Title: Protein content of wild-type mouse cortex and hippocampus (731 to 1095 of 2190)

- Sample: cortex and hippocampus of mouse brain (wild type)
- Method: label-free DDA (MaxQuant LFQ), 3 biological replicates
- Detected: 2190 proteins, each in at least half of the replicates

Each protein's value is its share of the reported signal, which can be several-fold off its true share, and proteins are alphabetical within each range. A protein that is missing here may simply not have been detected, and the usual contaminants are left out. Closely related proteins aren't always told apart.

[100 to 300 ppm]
Abi2; Abr; Ahcy; Ak3; Ap2s1; Apoa1; Arpc5; Atad3a; Atcay; Atic; Atl1.
Atp6v0c; Atp6v1f; Bcas1; Cacybp; Cdc37; Cnbp; Cntnap1; Coro1b; Csnk2b; Ctsb; Cul3.
Ddb1; Ddx1; Dnaja2; Dync1li1; Ect2; Eif4h; Ensa; Erc2; Erh; Gdap1; Gdap1l1.
Git1; Gnaz; Gng2; Gpd1; Grb2; Grhpr; Hagh; Hdhd2; Hpca; Idh1; Lamb2.
Lgalsl; Lin7c; Lrp1; Lta4h; Macf1; Map1lc3a; Map1lc3b; Mapk3; Me3; Msn; Mtarc2.
Naca; Nbea; Ndufa11; Ndufa6; Ndufb11; Ndufb6; Necap1; Nme2; Ogt; Ola1; Omg.
Pacs1; Paics; Pcca; Pdcd6ip; Pea15; Pgp; Pip5k1c; Pkp4; Ppm1e; Ppm1h; Prkaca.
Psma3; Psmc6; Ptgds; Purb; Pygm; Rab1b; Rab2a; Rab7a; Rgs7; Rpl15; Rpl19.
Rpl26; Rpl5; Rps11; Rps12; Rps14; Rps2; Rps20; Rps7; S100b; Septin2; Sfxn1.
Sfxn5; Sgip1; Shank1; Slc4a10; Spr; Srsf1; Sst; Syncrip; Tceal5; Timm10; Timm9.
Txnl1; Ube2v2; Ugp2; Usp14.

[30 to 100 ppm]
Abhd12; Ablim2; Acsbg1; Acsf2; Actr3b; Adam23; Adk; Afg3l2; Agap2; Ahcyl2; Aifm1; Akap5; Alcam; Alg2; Alyref/Alyref2; Ap3d1; Ap3m2; Arf5; Arhgef2; Ass1; Atox1; Atp8a1.
Bag6; Bcat1; Bphl; Cacng8; Capn2; Cask; Cbx3; Cd200; Cd47; Cdv3; Cenpv; Cfl2; Ckap5; Clic4; Clip2; Clu; Cntnap2; Cops2; Cops3; Cops4; Coq9; Cpe.
Crk; Cstb; Dars1; Ddx17; Ddx3x/D1Pas1; Dnajb1; Dtd1; Eci1; Eef1d; Eif4a2; Elavl1; Eps15l1; Erp29; Erp44; Etfdh; Fbxl16; Fbxo2; Fech; Fis1; Flot2; Fn3krp; Ftl1.
Gabra1; Gad1; Gars1; Gas7; Gk; Glrx; Gmps; Gng12; Gng3; Gpr158; Gria1; Grin1; Grin2b; Grm3; Grn; Gsk3a; Gsk3b; Gsn; Gsta4; Guk1; H1-2; H2bu2/H2bc26.
Hadh; Hepacam; Hibch; Hpcal4; Hprt1; Hspa1a/Hspa1b; Hyou1; Iars2; Ipo5; Iqsec2; Isoc2a; Kbtbd11; Kctd12; Kgd4; Khdrbs1; Kif1a; Kif2a; Klc1; Lancl2; Lmnb2; Lrpprc; Lypla2.
Macroh2a1; Madd; Maoa; Maob; Map2k4; Marcks; Me1; Mecp2; Mfn2; Mgll; Mgrn1; Micos13; Mobp; Mpc1; Mt2; Mtcl3; Mthfd1; Mtx2; Nars1; Naxd; Naxe; Ndrg1.
Ndrg3; Ndufa1; Ndufb3; Ngef; Nptx1; Nrxn1; Ntrk2; Nudc; Nudt3; Oat; Olfm1; Pafah1b1; Pccb; Pcp4; Pfdn2; Pgd; Phactr1; Phpt1; Phyhipl; Pip4k2b; Plpp3; Plppr4.
Pls3; Ppa2; Ppib; Ppp1cb; Ppp2r2a; Ppp2r5e; Prdx4; Prkacb; Prkca; Prnp; Psmb1; Psmb5; Psmb7; Psmc1; Psmc2; Psmc3; Psmc4; Psmc5; Psmd11; Psmd12; Psmd2; Ptbp2.
Ptn; Ptpa; Ptprs; Rab18; Rab35; Rab3b; Rab5c; Rab8b; Rack1; Rad23b; Ranbp1; Rapgef2; Rbmxl1; Rhog; Rims1; Rogdi; Rpl10a; Rpl11; Rpl14; Rpl21; Rpl22; Rpl23.
Rpl23a; Rpl24; Rpl28; Rpl29; Rpl30; Rpl31; Rpl34; Rpl35; Rpl37a; Rplp0; Rps16; Rps17; Rps18; Rps23; Samm50; Scp2; Sec23a; Sec31a; Septin4; Serbp1; Serpina1a; Shank2.
Slc25a13; Slc25a18; Slc32a1; Snap47; Snx12; Snx3; Srr; Srsf7; Strap; Strn4; Stx12; Syne2; Syngr1; Syngr3; Taok1; Them4; Tpm4; Tpp2; Ttyh1; Twf2; Ube2d2/Ube2d3; Ube2l3.
Ubqln1; Uqcr10; Uso1; Usp9x; Vars1; Vat1; Wars1; Wdr47; Yars1.